B3GALT5, Beta-1,3-galactosyltransferase 5, Homo sapiens [Q9Y2C3]

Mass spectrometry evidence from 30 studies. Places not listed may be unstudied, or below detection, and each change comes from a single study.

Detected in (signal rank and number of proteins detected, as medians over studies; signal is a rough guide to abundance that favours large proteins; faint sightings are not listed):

- lens capsule; #420 of 700 (2 studies, 280 to 560)
- pancreatic stroma; #1300 of 5300 (1 study)
- intestinal organoid monolayers (Homo sapiens with microbial community); #2000 of 6300 (1 study)
- RT-112 cells; #1300 of 2600 (1 study)
- HPAC cells; #2100 of 6100 (1 study)
- jejunal enterocytes; #2300 of 6200 (1 study)
- exocrine pancreas parenchyma; #2300 of 5900 (1 study)
- tear fluid; #1700 of 2900 (2 studies, 1400 to 2000)
- intestinal epithelial cell monolayers; #2400 of 5500 (1 study)
- jejunal mucosa; #2800 of 6400 (1 study)
- Capan-2 cells; #2600 of 4900 (1 study)
- colon; #2600 of 4600 (2 studies, 2200 to 3100)
- pancreas; #3100 of 6200 (1 study)
- KM12 cells; #3300 of 6700 (1 study)
- Calu-3 cells (Homo sapiens with Severe acute respiratory syndrome coronavirus 2); #3600 of 7400 (4 studies, 2100 to 5100)
- colorectal tumor; #4200 of 10000 (1 study)
- Calu-3 cells; #3600 of 7400 (2 studies, 3000 to 4300)
- colon organoids; #3700 of 7400 (1 study)
- bile duct; #3100 of 4600 (1 study)
- AsPC-1 cells; #3900 of 6700 (1 study)
- SW1463 cells; #4600 of 8600 (1 study)
- enteroids; #3900 of 6300 (1 study)
- SU.86.86 cells; #4800 of 7900 (1 study)
- colon goblet cells; #4500 of 6800 (1 study)
- LS1034 cells; #5100 of 7900 (1 study)

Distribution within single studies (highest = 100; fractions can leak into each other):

- HPAC cells 100, AsPC-1 cells 30, SW1990 cells 1

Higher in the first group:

- differentiated cells vs stem cells, in differentiated epithelial cells of human colon organoids grown in vitro vs stem cells of human colon organoids grown in vitro: 4x (n=3)
- basal-out suspension culture vs Matrigel culture, both in differentiation medium for 6 days, in human jejunal enteroids derived from adult stem cells: 13x (n=4)
- apical-out suspension culture vs Matrigel culture, both in differentiation medium for 6 days, in human jejunal enteroids derived from adult stem cells: 9.7x (n=4)
- signet ring carcinoma cells vs non-cancerous epithelial cells, in laser-microdissected cells from formalin-fixed prostate tissue of a patient with signet ring cell carcinoma: quantified only in signet ring cells (n=3)

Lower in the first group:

- SARS-CoV-2 infection (24 h) vs mock, in human Calu-3 cells: 1.7x (n=3)
- colon tumour vs non-tumour mucosa, in extracellular vesicles isolated from the interstitium of human colon tissue: 11x (n=10)
- colorectal cancer tumor vs adjacent normal tissue, in colon tissue from colorectal cancer patients: 3.2x (n=45)
- day 7 of neuronal induction vs undifferentiated iPSCs, in human iPSC-derived cells carrying doxycycline-inducible NGN2, cultured feeder-free: quantified only in iPSC (n=3)
- day 14 of neuronal induction vs undifferentiated iPSCs, in human iPSC-derived cells carrying doxycycline-inducible NGN2, cultured feeder-free: quantified only in iPSC (n=3)
- iPSC-derived endothelial cells (day 21) vs undifferentiated iPSCs, in human iPSC-derived endothelial cells vs human induced pluripotent stem cells: quantified only in iPSC (n=3)
- IFN-γ (48 h) vs no IFN-γ, both with PTP4A1 siRNA, in human NCI-H1944 lung adenocarcinoma cells: 1.7x (n=3)